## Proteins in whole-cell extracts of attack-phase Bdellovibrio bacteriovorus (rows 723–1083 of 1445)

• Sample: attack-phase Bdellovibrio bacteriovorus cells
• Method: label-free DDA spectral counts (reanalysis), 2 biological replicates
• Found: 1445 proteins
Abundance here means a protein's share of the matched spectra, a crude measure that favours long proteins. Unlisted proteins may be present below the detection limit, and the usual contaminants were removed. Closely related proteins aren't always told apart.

gene	accession	protein	abundance (%)
B9G79_06135	A0A1Z3N6T1	Xanthine dehydrogenase molybdopterin binding subunit	0.042
B9G79_13570	A0A1Z3NAM7	Transcriptional regulator	0.039
B9G79_13480	A0A1Z3NAN2	DUF4340 domain-containing protein	0.039
B9G79_02230	A0A1Z3N4R1	DNA-binding response regulator	0.039
B9G79_13115	A0A1Z3NAG2	DUF2796 domain-containing protein	0.039
B9G79_02235	A0A1Z3N4R2	histidine kinase	0.039
B9G79_17825	A0A1Z3NCY1	Peptidase C1A papain C-terminal domain-containing protein	0.039
fumC	A0A1Z3NA03	Fumarate hydratase class II	0.039
uvrB	A0A162G2G3	UvrABC system protein B	0.039
B9G79_06780	A0A1Z3N760	Acyl-[acyl-carrier-protein] thioesterase	0.039
B9G79_08140	A0A1Z3N7T1	ABC transporter	0.039
B9G79_10020	A0A1Z3N8T4	Lipoprotein	0.039
AZI87_03320	A0A162GJG1	PA14 domain-containing protein	0.039
AZI85_05335	A0A150WIF8	Thiol:disulfide interchange protein	0.039
B9G79_02290	A0A1Z3N4S1	Agmatinase	0.039
B9G79_06105	A0A1Z3N6U3	Adenylate/guanylate cyclase domain-containing protein	0.039
prfA	A0A150WCQ7	Peptide chain release factor 1	0.039
B9G79_10630	A0A1Z3N946	histidine kinase	0.039
B9G79_03450	A0A1Z3N5E0	PA14 domain-containing protein	0.039
B9G79_04300	A0A1Z3N5U2	RNA methyltransferase	0.039
B9G79_05835	A0A1Z3N6K4	3-hxdroxyacyl-CoA dehydrogenase	0.039
B9G79_11335	A0A1Z3N9I6	DUF3108 domain-containing protein	0.039
B9G79_05875	A0A1Z3N6N8	Lipoprotein	0.039
B9G79_13185	A0A1Z3NAE4	Putative pyruvate, phosphate dikinase regulatory protein	0.039
kdsB	A0A1Z3NB34	3-deoxy-manno-octulosonate cytidylyltransferase	0.039
B9G79_14670	A0A1Z3NB76	PilZ domain-containing protein	0.039
hflX	A0A1Z3N5G3	GTPase HflX	0.039
B9G79_11280	A0A1Z3N9I2	histidine kinase	0.039
B9G79_12025	A0A1Z3N9T7	Gamma-glutamylcyclotransferase	0.039
B9G79_15170	A0A1Z3NBI3	DUF3570 domain-containing protein	0.039
B9G79_15375	A0A1Z3NBK1	Phosphoenolpyruvate carboxylase	0.039
B9G79_15675	A0A1Z3NBQ2	Flagellar hook-associated protein 1	0.039
B9G79_15705	A0A1Z3NBR5	Flagellar biosynthesis protein FlgH	0.039
B9G79_05665	A0A1Z3N6Q9	Prepilin-type N-terminal cleavage/methylation domain-containing protein	0.039
pdxJ	A0A150WJZ3	Pyridoxine 5'-phosphate synthase	0.039
rpsM	A0A150WNT9	Small ribosomal subunit protein uS13	0.039
B9G79_16605	A0A1Z3NC71	ABC transporter permease	0.039
B9G79_10925	A0A1Z3N997	Type II secretion system protein J	0.039
B9G79_15580	A0A1Z3NBN1	SigmaB regulation protein RsbU	0.039
B9G79_02720	A0A1Z3N511	Flagellin	0.039
B9G79_12100	A0A1Z3N9V5	Oligoribonuclease	0.039
B9G79_14195	A0A1Z3NB10	Fimbrial assembly protein	0.039
B9G79_03570	A0A1Z3N5E8	Outer membrane lipoprotein-sorting protein	0.039
B9G79_17010	A0A1Z3NCI3	Transporter	0.039
B9G79_05565	A0A1Z3N6H6	Sulfonate ABC transporter ATP-binding protein	0.039
B9G79_14555	A0A1Z3NB43	Uncharacterized protein	0.039
B9G79_15060	A0A1Z3NBE9	Outer membrane protein beta-barrel domain-containing protein	0.039
rplX	A0A150WL01	Large ribosomal subunit protein uL24	0.039
pyrG	A0A150WS71	CTP synthase	0.039
B9G79_01190	A0A1Z3N474	JmjC domain-containing protein	0.039
prfB	A0A1Z3N9J7	Peptide chain release factor 2	0.039
B9G79_06200	A0A1Z3N6W1	Chemotaxis protein	0.039
B9G79_03120	A0A1Z3N586	Chemotaxis protein	0.039
lpxC	A0A162GBM6	UDP-3-O-acyl-N-acetylglucosamine deacetylase	0.039
B9G79_00780	A0A1Z3N413	Uncharacterized protein	0.039
B9G79_03845	A0A1Z3N5K9	Thioesterase	0.039
B9G79_14565	A0A1Z3NB55	HEPN domain-containing protein	0.039
B9G79_09185	A0A1Z3N8E2	Lipoprotein	0.039
B9G79_16060	A0A1Z3NBX3	2-oxoglutarate-dependent ethylene/succinate-forming enzyme	0.039
B9G79_06580	A0A1Z3NDA1	Outer membrane protein beta-barrel domain-containing protein	0.039
B9G79_13015	A0A1Z3NAC8	branched-chain-amino-acid transaminase	0.039
B9G79_06140	A0A1Z3N6T0	Xanthine dehydrogenase	0.039
B9G79_17935	A0A1Z3NCW8	Ppx/GppA phosphatase N-terminal domain-containing protein	0.039
B9G79_13510	A0A1Z3NAL7	NOL1/NOP2/Sun domain family member 4	0.039
B9G79_09005	A0A1Z3N893	Thiamine pyrimidine synthase	0.039
B9G79_15525	A0A1Z3NBM3	Porin	0.039
B9G79_11380	A0A1Z3N9L2	Lipoprotein-releasing protein	0.035
B9G79_14020	A0A1Z3NAV8	Uncharacterized protein	0.035
B9G79_14320	A0A1Z3NB33	TolR protein	0.035
B9G79_11005	A0A1Z3N9C9	TonB-dependent receptor	0.035
B9G79_12605	A0A1Z3NA65	Maltose/maltodextrin transport permease-like protein	0.035
B9G79_10245	A0A1Z3N8X2	HTH cro/C1-type domain-containing protein	0.035
B9G79_17280	A0A1Z3NCJ6	Hemagglutinin	0.035
B9G79_10215	A0A1Z3N8W7	HD-GYP domain-containing protein	0.035
B9G79_17755	A0A1Z3NCX3	Outer membrane protein beta-barrel domain-containing protein	0.035
rplF	A0A150WG98	Large ribosomal subunit protein uL6	0.035
B9G79_03635	A0A1Z3N5G5	Long-chain fatty acid--CoA ligase	0.035
B9G79_01865	A0A1Z3N4T3	Glutathionylspermidine synthase pre-ATP-grasp-like domain-containing protein	0.035
B9G79_04485	A0A1Z3N5Z4	50S ribosomal protein L30	0.035
B9G79_05575	A0A1Z3N6H8	Uncharacterized protein	0.035
ndk	A0A150WQ60	Nucleoside diphosphate kinase	0.035
B9G79_15270	A0A1Z3NBI1	TolB protein	0.035
B9G79_12235	A0A1Z3N9Z3	YchJ-like middle NTF2-like domain-containing protein	0.035
dnaA	A0A150WWT3	Chromosomal replication initiator protein DnaA	0.035
B9G79_02245	A0A1Z3N4S7	Hydroxymethylbilane synthase	0.035
B9G79_01250	A0A1Z3N489	Activator of Hsp90 ATPase homologue 1/2-like C-terminal domain-containing protein	0.035
B9G79_04780	A0A1Z3N624	1-acyl-sn-glycerol-3-phosphate acyltransferase	0.035
B9G79_09330	A0A1Z3N8L2	D-alanyl-D-alanine carboxypeptidase	0.035
B9G79_13080	A0A1Z3NAC4	Fibronectin type-III domain-containing protein	0.035
B9G79_15750	A0A1Z3NBU9	Glutathione peroxidase	0.035
B9G79_14310	A0A1Z3NB48	LPS export ABC transporter periplasmic protein LptC	0.035
B9G79_12220	A0A1Z3N9Z4	Uncharacterized protein	0.035
B9G79_10305	A0A1Z3N8Y4	Peptidase	0.035
B9G79_06130	A0A1Z3ND86	Xanthine dehydrogenase accessory protein XdhC	0.035
B9G79_05495	A0A1Z3N6F7	Thioredoxin family protein	0.035
rny	A0A162G6P3	Ribonuclease Y	0.035
glmM	A0A150WDZ8	Phosphoglucosamine mutase	0.035
hisC	A0A150WEU7	Histidinol-phosphate aminotransferase	0.035
B9G79_05380	A0A1Z3N6H0	VWFA domain-containing protein	0.035
B9G79_02040	A0A1Z3N4N3	Shikimate synthase	0.035
B9G79_14155	A0A1Z3NAY0	Uncharacterized protein	0.035
groES	A0A1Z3N4Z0	Co-chaperonin GroES	0.035
B9G79_07110	A0A1Z3N7C6	Outer membrane protein beta-barrel domain-containing protein	0.035
B9G79_06805	A0A1Z3N752	Uncharacterized protein	0.035
pal	A0A150WIA2	Peptidoglycan-associated lipoprotein	0.035
B9G79_17820	A0A1Z3NCU8	tRNA-specific adenosine deaminase	0.035
B9G79_09115	A0A1Z3N8B6	PilZ domain-containing protein	0.035
B9G79_06110	A0A1Z3N6R0	Hemagglutinin/hemolysin-related protein	0.035
B9G79_12920	A0A1Z3NAA3	Cytochrome c domain-containing protein	0.035
B9G79_17540	A0A1Z3NCP8	Uncharacterized protein	0.035
B9G79_12480	A0A1Z3NA25	Uncharacterized protein	0.035
B9G79_09575	A0A1Z3N8P0	Uncharacterized protein	0.035
B9G79_04295	A0A1Z3N5V6	Orotidine 5'-phosphate decarboxylase	0.035
B9G79_05095	A0A1Z3N693	protein-glutamate O-methyltransferase	0.035
B9G79_06060	A0A1Z3ND80	DUF306 domain-containing protein	0.035
B9G79_07300	A0A1Z3N7D3	Uncharacterized protein	0.035
B9G79_06920	A0A1Z3N764	Protein containing CheY-like receiver	0.035
pheS	A0A161PB05	Phenylalanine--tRNA ligase alpha subunit	0.035
thyA	A0A150WNK4	Thymidylate synthase	0.035
B9G79_13520	A0A1Z3NDK5	DNA-binding response regulator	0.035
B9G79_03470	A0A1Z3ND38	GDP-mannose pyrophosphatase	0.035
AZI87_02990	A0A161PSJ7	NADH-quinone oxidoreductase subunit C	0.035
rplT	A0A150WC45	Large ribosomal subunit protein bL20	0.035
B9G79_03725	A0A1Z3N5I8	Short-chain dehydrogenase	0.035
B9G79_06795	A0A1Z3N756	POTRA domain-containing protein	0.035
B9G79_16200	A0A1Z3NBZ8	LysR family transcriptional regulator	0.035
B9G79_17210	A0A1Z3NCH5	Uncharacterized protein	0.035
B9G79_15220	A0A1Z3NDK4	Uncharacterized protein	0.035
B9G79_06800	A0A1Z3N775	Translocation/assembly module TamB	0.035
B9G79_03075	A0A1Z3N571	Peptidase S74	0.035
B9G79_08745	A0A1Z3N879	DNA polymerase III subunit alpha	0.035
B9G79_14315	A0A1Z3NB31	Adventurous gliding motility protein S	0.035
B9G79_12625	A0A1Z3NA50	Glucokinase	0.035
B9G79_09785	A0A1Z3N8T5	Uncharacterized protein	0.035
B9G79_15745	A0A1Z3NBU3	Uncharacterized protein	0.035
B9G79_11305	A0A1Z3N9L5	Riboflavin biosynthesis protein	0.031
B9G79_04680	A0A1Z3N670	Uncharacterized protein	0.031
B9G79_00870	A0A1Z3N4A1	arsenite-transporting ATPase	0.031
B9G79_00385	A0A1Z3N425	Heme chaperone HemW	0.031
B9G79_15315	A0A1Z3NBH6	16S rRNA (Guanine(966)-N(2))-methyltransferase RsmD	0.031
B9G79_14950	A0A1Z3NBC1	Zn-dependent protease	0.031
B9G79_14165	A0A1Z3NDH5	Replication-associated recombination protein A	0.031
B9G79_12155	A0A1Z3N9W6	Cell wall anchor protein	0.031
B9G79_06550	A0A1Z3N762	Tryptophan 2-monooxygenase	0.031
B9G79_01135	A0A1Z3N466	Uncharacterized protein	0.031
metG	A0A150WKY5	Methionine--tRNA ligase	0.031
B9G79_03745	A0A1Z3N5I0	histidine kinase	0.031
B9G79_06620	A0A1Z3N712	Uncharacterized protein	0.031
B9G79_08040	A0A1Z3N7S5	DUF366 domain-containing protein	0.031
B9G79_02945	A0A1Z3N537	Uncharacterized protein	0.031
B9G79_17295	A0A1Z3NCN5	Haloacid dehalogenase	0.031
B9G79_05205	A0A1Z3N6D6	alcohol dehydrogenase	0.031
B9G79_08910	A0A1Z3N886	Outer membrane protein beta-barrel domain-containing protein	0.031
rpsD	A0A1Z3N5R6	Small ribosomal subunit protein uS4	0.031
B9G79_17410	A0A1Z3NCN1	Energy transducer TonB	0.031
B9G79_03390	A0A1Z3N5B9	Chemotaxis protein	0.031
B9G79_08015	A0A1Z3N7U9	Sec translocon accessory complex subunit YajC	0.031
B9G79_07640	A0A1Z3N7J9	Penicillin acylase	0.031
B9G79_02555	A0A1Z3N4X0	DNA-binding protein	0.031
B9G79_16685	A0A1Z3NCC8	Rhs family protein	0.031
B9G79_08130	A0A1Z3N7Z8	Calcium-binding protein	0.031
B9G79_08565	A0A1Z3N812	tRNA (guanine-N(1)-)-methyltransferase C-terminal domain-containing protein	0.031
B9G79_08605	A0A1Z3N826	Uncharacterized protein	0.031
B9G79_11405	A0A1Z3N9J4	VWFA domain-containing protein	0.031
B9G79_02280	A0A1Z3N4R4	Uncharacterized protein	0.031
AZI87_05260	A0A162GPN4	Hydroxymethylglutaryl-CoA lyase	0.031
B9G79_03065	A0A1Z3ND59	Pilus formation protein N-terminal domain-containing protein	0.031
B9G79_17395	A0A1Z3NCQ6	GP-PDE domain-containing protein	0.031
B9G79_16655	A0A1Z3NC79	NADH:ubiquinone reductase (non-electrogenic)	0.031
B9G79_01420	A0A1Z3N4B5	Transcription elongation factor GreA/GreB C-terminal domain-containing protein	0.031
livG	A0A1Z3N534	High-affinity branched-chain amino acid ABC transporter ATP-binding protein LivG	0.031
B9G79_03755	A0A1Z3N5I5	Alanine racemase	0.031
B9G79_10745	A0A1Z3N960	diphosphomevalonate decarboxylase	0.031
B9G79_01015	A0A1Z3N442	Gliding-motility protein MglA	0.031
B9G79_01785	A0A1Z3N4P9	Riboflavin biosynthesis protein RibD	0.031
B9G79_11355	A0A1Z3N9M5	Oxidoreductase	0.031
B9G79_02175	A0A1Z3N4Q2	Alpha/beta hydrolase	0.031
B9G79_03540	A0A1Z3N5F4	ABC transporter ATP-binding protein	0.031
B9G79_09780	A0A1Z3N8P4	phosphatidylserine decarboxylase	0.031
B9G79_07880	A0A1Z3N7P4	Carbonic anhydrase	0.031
B9G79_09460	A0A1Z3N8I8	Uncharacterized protein	0.031
B9G79_09840	A0A1Z3N8U5	TIGR04552 family protein	0.031
B9G79_15505	A0A1Z3NBM9	Chemotaxis protein	0.031
B9G79_02115	A0A1Z3N4P0	adenosine deaminase	0.031
B9G79_11965	A0A1Z3N9Y0	DUF4288 domain-containing protein	0.031
ihfA	A0A1Z3NDD6	Integration host factor subunit alpha	0.031
B9G79_17315	A0A1Z3NDP6	Alpha/beta hydrolase	0.031
B9G79_14355	A0A1Z3NAZ9	Outer membrane beta-barrel domain-containing protein	0.031
B9G79_18020	A0A1Z3NCX8	Tetratricopeptide repeat protein	0.031
B9G79_15305	A0A1Z3NBH5	Aspartate aminotransferase	0.031
B9G79_11095	A0A1Z3N9H7	Peptidase M16	0.031
B9G79_01315	A0A1Z3N499	RNA signal recognition particle	0.031
B9G79_17400	A0A1Z3NCM9	Tol-Pal system subunit TolQ	0.031
B9G79_00470	A0A1Z3N3U5	Uncharacterized protein	0.031
B9G79_11495	A0A1Z3N9M2	Aspartate aminotransferase	0.031
aspS	A0A150WNS2	Aspartate--tRNA(Asp/Asn) ligase	0.031
B9G79_08225	A0A1Z3NDC0	Peptide ABC transporter ATP-binding protein	0.031
B9G79_04635	A0A1Z3N603	Acyl-CoA dehydrogenase	0.031
B9G79_14695	A0A1Z3NB74	Aminopeptidase	0.031
B9G79_13835	A0A1Z3NAS8	Amidohydrolase	0.031
AZI87_17250	A0A162FTU7	UDP-glucose 4-epimerase	0.031
B9G79_03295	A0A1Z3N5C4	beta-lactamase	0.031
B9G79_07190	A0A1Z3N7H7	Sigma factor sigB regulation protein rsbU	0.031
B9G79_05615	A0A1Z3N6G4	Uncharacterized protein	0.031
B9G79_00880	A0A1Z3N434	Uncharacterized protein	0.031
B9G79_01585	A0A1Z3N4E3	Daunorubicin ABC transporter ATP-binding protein	0.031
B9G79_06520	A0A1Z3N703	Transporter	0.031
B9G79_03820	A0A1Z3N5K7	16S rRNA (Cytidine(1402)-2'-O)-methyltransferase	0.031
B9G79_03815	A0A1Z3N5M1	ATP-dependent helicase HrpB	0.031
B9G79_08175	A0A1Z3N7U6	AsmA-like C-terminal domain-containing protein	0.031
B9G79_12980	A0A1Z3NAF2	Acriflavin resistance protein	0.031
hutI	A0A1Z3N6J8	Imidazolonepropionase	0.031
B9G79_02620	A0A1Z3N4Z2	histidine kinase	0.027
B9G79_03940	A0A1Z3N5U1	NADH-quinone oxidoreductase subunit E	0.027
B9G79_10730	A0A1Z3N991	23S rRNA methyltransferase	0.027
B9G79_13655	A0A1Z3NAT6	L-sorbosone dehydrogenase	0.027
B9G79_14060	A0A1Z3NAW0	Transporter	0.027
B9G79_16815	A0A1Z3NCA6	Hpt domain-containing protein	0.027
B9G79_15670	A0A1Z3NBU6	Flagellar hook-associated protein 3	0.027
B9G79_15325	A0A1Z3NBI7	histidine kinase	0.027
B9G79_00875	A0A1Z3N410	arsenite-transporting ATPase	0.027
B9G79_10995	A0A1Z3N9B7	Siderophore biosynthesis protein IucC	0.027
B9G79_09750	A0A1Z3N8N9	Ferrous iron transporter B	0.027
B9G79_12240	A0A1Z3N9Y1	EVE domain-containing protein	0.027
B9G79_16700	A0A1Z3NC88	Glutathione peroxidase	0.027
Q6URI4	Q6URI4	Uncharacterized protein	0.027
B9G79_17290	A0A1Z3NCL4	N-acetyltransferase domain-containing protein	0.027
B9G79_14930	A0A1Z3NBE7	Peptidase S74 domain-containing protein	0.027
pyrE	A0A1Z3NAU7	Orotate phosphoribosyltransferase	0.027
B9G79_07020	A0A1Z3N780	Ferric uptake regulation protein	0.027
B9G79_06215	A0A1Z3N6W4	DNA-binding transcriptional regulator OxyR	0.027
hisS	A0A150WF64	Histidine--tRNA ligase	0.027
B9G79_13475	A0A1Z3NAK1	Galactokinase	0.027
B9G79_08365	A0A1Z3N804	MFS transporter	0.027
B9G79_16305	A0A1Z3NC44	Cell wall-binding protein associated metalloendopeptidase	0.027
B9G79_11205	A0A1Z3N9E5	Ppx/GppA phosphatase N-terminal domain-containing protein	0.027
B9G79_09835	A0A1Z3N8Q4	1-acyl-sn-glycerol-3-phosphate acyltransferase	0.027
B9G79_08700	A0A1Z3N861	Uncharacterized protein	0.027
B9G79_05700	A0A1Z3N6N2	Phospholipid/glycerol acyltransferase domain-containing protein	0.027
gltX	A0A161QFA4	Glutamate--tRNA ligase	0.027
purH	A0A1Z3N5U8	Bifunctional purine biosynthesis protein PurH	0.027
B9G79_05455	A0A1Z3N6G0	SCP domain-containing protein	0.027
rpe	A0A1Z3N6J6	Ribulose-phosphate 3-epimerase	0.027
B9G79_05375	A0A1Z3N6F2	Uncharacterized protein	0.027
B9G79_00555	A0A1Z3N3V0	Transcriptional regulator	0.027
AZI86_14930	A0A150WKD9	Long-chain-fatty-acid--CoA ligase	0.027
B9G79_02625	A0A1Z3N4Y0	Transcriptional regulator	0.027
rpsE	A0A150WN80	Small ribosomal subunit protein uS5	0.027
B9G79_03240	A0A1Z3N5B5	Quercetin 2,3-dioxygenase	0.027
B9G79_01390	A0A1Z3N4B2	Probable ATP-binding protein YbiT	0.027
B9G79_15735	A0A1Z3NBS4	Uncharacterized protein	0.027
B9G79_14965	A0A1Z3NBH0	Uncharacterized protein	0.027
B9G79_09450	A0A1Z3N8H6	Succinate-semialdehyde dehydrogenase	0.027
B9G79_07005	A0A1Z3N7B8	Cytidine deaminase	0.027
AZI86_11820	A0A150WLJ4	Type II secretion system protein GspD	0.027
B9G79_00560	A0A1Z3N3X2	Uncharacterized protein	0.027
rpmG	A0A1Z3N7D4	Large ribosomal subunit protein bL33	0.027
B9G79_06425	A0A1Z3N6Y7	Uncharacterized protein	0.027
B9G79_09465	A0A1Z3N8L1	Polyketide cyclase	0.027
B9G79_02030	A0A1Z3N4M4	Uncharacterized protein	0.027
B9G79_02270	A0A1Z3N4S6	Uncharacterized protein	0.027
B9G79_12635	A0A1Z3NDI1	Transglycosylase SLT domain-containing protein	0.027
dnaJ	A0A162FZ76	Chaperone protein DnaJ	0.027
B9G79_03000	A0A1Z3N551	Soluble ligand binding domain-containing protein	0.027
B9G79_16965	A0A1Z3NCF0	Putative tRNA (cytidine(34)-2'-O)-methyltransferase	0.027
B9G79_04695	A0A1Z3N612	DNA mismatch repair protein MutS	0.027
B9G79_03740	A0A1Z3N5J2	L-aspartate oxidase	0.027
B9G79_06345	A0A1Z3N6W0	Transcriptional regulator	0.027
B9G79_06500	A0A1Z3N753	Endonuclease/exonuclease/phosphatase domain-containing protein	0.027
B9G79_09225	A0A1Z3N8J5	Peptide ABC transporter	0.027
B9G79_05030	A0A1Z3N6B2	Protein glutaminase domain-containing protein	0.027
B9G79_05500	A0A1Z3N6N3	Biotin synthetase	0.027
B9G79_00545	A0A1Z3N455	Uncharacterized protein	0.027
B9G79_12095	A0A1Z3N9U7	Transcriptional regulator	0.027
B9G79_13565	A0A1Z3NAK9	PilZ domain-containing protein	0.027
B9G79_16610	A0A1Z3NC70	ABC transporter ATP-binding protein	0.027
B9G79_10880	A0A1Z3N986	General secretion pathway protein GspC	0.027
gpmA	A0A150WMA7	2,3-bisphosphoglycerate-dependent phosphoglycerate mutase	0.027
B9G79_13690	A0A1Z3NAP0	Dienelactone hydrolase	0.027
B9G79_16120	A0A1Z3NBY3	S1/P1 Nuclease	0.027
B9G79_17420	A0A1Z3NCN4	Glutamine-synthetase adenylyltransferase	0.027
B9G79_17655	A0A1Z3NCV5	Uncharacterized protein	0.027
B9G79_05390	A0A1Z3ND77	Uncharacterized protein	0.027
B9G79_03855	A0A1Z3N5S4	PilZ domain-containing protein	0.027
B9G79_00810	A0A1Z3N408	Uncharacterized protein	0.027
B9G79_03790	A0A1Z3N5K2	Serine acetyltransferase	0.027
B9G79_01615	A0A1Z3N4M0	DUF4442 domain-containing protein	0.027
B9G79_07855	A0A1Z3N7N7	Putative glutamate--cysteine ligase 2	0.027
tsaD	A0A150WIH4	tRNA N6-adenosine threonylcarbamoyltransferase	0.027
B9G79_08645	A0A1Z3N851	Uncharacterized protein	0.027
rsfS	A0A150WQH7	Multifunctional fusion protein	0.027
B9G79_04840	A0A1Z3N635	PilZ domain-containing protein	0.027
B9G79_03750	A0A1Z3N5Q5	diguanylate cyclase	0.027
B9G79_08615	A0A1Z3N825	Haem-binding uptake Tiki superfamily ChaN domain-containing protein	0.023
B9G79_09305	A0A1Z3N8H9	Uncharacterized protein	0.023
pth	A0A1Z3N6L9	Peptidyl-tRNA hydrolase	0.023
B9G79_03465	A0A1Z3ND37	Outer membrane protein beta-barrel domain-containing protein	0.023
ade	A0A1Z3N6S4	Adenine deaminase	0.023
ftsE	A0A1Z3NCP4	Cell division ATP-binding protein FtsE	0.023
B9G79_13275	A0A1Z3NAL6	Uncharacterized protein	0.023
B9G79_14285	A0A1Z3NDJ6	5'-nucleosidase	0.023
B9G79_14880	A0A1Z3NBD6	8-oxo-dGTP diphosphatase	0.023
B9G79_14430	A0A1Z3NB51	L-sorbosone dehydrogenase	0.023
B9G79_07405	A0A1Z3N7L8	RNA methyltransferase	0.023
lgt	A0A162FXF8	Phosphatidylglycerol--prolipoprotein diacylglyceryl transferase	0.023
B9G79_06275	A0A1Z3N6U4	Sulfatase-modifying factor enzyme-like domain-containing protein	0.023
B9G79_04905	A0A1Z3N663	Uncharacterized protein	0.023
B9G79_04985	A0A1Z3N672	Sensory/regulatory protein RpfC	0.023
rpmC	A0A150WFZ9	Large ribosomal subunit protein uL29	0.023
nusB	A0A1Z3NAF0	Transcription antitermination protein NusB	0.023
B9G79_06460	A0A1Z3N6Z1	Peptidase S74 domain-containing protein	0.023
B9G79_03335	A0A1Z3N5A9	CBS domain-containing protein	0.023
trmFO	A0A1Z3N508	Methylenetetrahydrofolate--tRNA-(uracil-5-)-methyltransferase TrmFO	0.023
B9G79_16330	A0A1Z3NC16	Alpha/beta hydrolase	0.023
B9G79_16805	A0A1Z3NCE6	Transcription elongation factor GreAB	0.023
B9G79_09350	A0A1Z3NDC9	Glutathione peroxidase	0.023
B9G79_01320	A0A1Z3N4I7	Polyketide cyclase	0.023
B9G79_01655	A0A1Z3N4G4	YkuD domain-containing protein	0.023
B9G79_04775	A0A1Z3N653	MBL fold metallo-hydrolase	0.023
B9G79_12375	A0A1Z3NA47	Serine protease/subtilase	0.023
B9G79_13045	A0A1Z3NDI9	Lytic murein transglycosylase	0.023
coaE	A0A150WGE1	Dephospho-CoA kinase	0.023
csrA	A0A150WS66	Translational regulator CsrA	0.023
B9G79_06515	A0A1Z3N6Z9	Nicotinate-nucleotide adenylyltransferase	0.023
B9G79_10320	A0A1Z3N8Y1	tRNA methyltransferase	0.023
B9G79_14875	A0A1Z3NBB1	Dihydroorotate dehydrogenase (quinone)	0.023
B9G79_00060	A0A1Z3N3M2	DUF374 domain-containing protein	0.023
B9G79_00280	A0A1Z3N405	NADH-quinone oxidoreductase subunit L	0.023
B9G79_01605	A0A1Z3N4E8	Methyltransferase domain-containing protein	0.023
B9G79_01890	A0A1Z3N4J9	TetR family transcriptional regulator	0.023
B9G79_11780	A0A1Z3NDF8	GntR family transcriptional regulator	0.023
B9G79_09635	A0A1Z3N8Q0	NtrC family transcriptional regulator	0.023
B9G79_02185	A0A1Z3N4Q0	Uncharacterized protein	0.023
B9G79_03055	A0A1Z3N5D2	Ribosomal RNA small subunit methyltransferase E	0.023
B9G79_07485	A0A1Z3N7J6	MOSC domain-containing protein	0.023
B9G79_11955	A0A1Z3N9U3	peptide-methionine (R)-S-oxide reductase	0.023
B9G79_12210	A0A1Z3N9X7	DNA 3'-5' helicase	0.023
B9G79_13005	A0A1Z3NAC0	J domain-containing protein	0.023
hldD	A0A150WPH5	ADP-L-glycero-D-manno-heptose-6-epimerase	0.023
B9G79_13255	A0A1Z3NAJ5	Flagellar protein FliL	0.023
B9G79_14160	A0A1Z3NB27	Cupin type-2 domain-containing protein	0.023
B9G79_16490	A0A1Z3NDM2	Serine protease	0.023
B9G79_12150	A0A1Z3NDJ8	histidine kinase	0.023
lplA	A0A162GBW2	lipoate--protein ligase	0.023
AZI87_15110	A0A162FWD9	Gliding motility ABC transporter	0.023
B9G79_10420	A0A1Z3N903	Cell wall anchor protein	0.023
mutS2	A0A150WUG7	Endonuclease MutS2	0.023
B9G79_02170	A0A1Z3N4P5	Poly(A) polymerase	0.023
B9G79_03270	A0A1Z3N5B1	Uracil phosphoribosyltransferase	0.023
tmk	A0A1Z3NAJ4	Thymidylate kinase	0.023
B9G79_00250	A0A1Z3N3V2	Outer membrane protein beta-barrel domain-containing protein	0.023
B9G79_06760	A0A1Z3N797	Chemotaxis protein	0.023
B9G79_03765	A0A1Z3N5K3	ABC transporter ATP-binding protein	0.023
B9G79_05370	A0A1Z3N6G6	DUF58 domain-containing protein	0.023
B9G79_00650	A0A1Z3N3X6	DUF481 domain-containing protein	0.023
B9G79_10865	A0A1Z3N9C4	Uncharacterized protein	0.023
B9G79_09915	A0A1Z3NDC6	Acyl-CoA thioesterase	0.023
B9G79_00710	A0A1Z3ND13	Purine nucleoside phosphorylase	0.023
B9G79_16775	A0A1Z3NC98	Nuclease PIN	0.023
B9G79_14520	A0A1Z3NB46	Catalase	0.023
B9G79_14190	A0A1Z3NB29	Pilus assembly protein PilO	0.023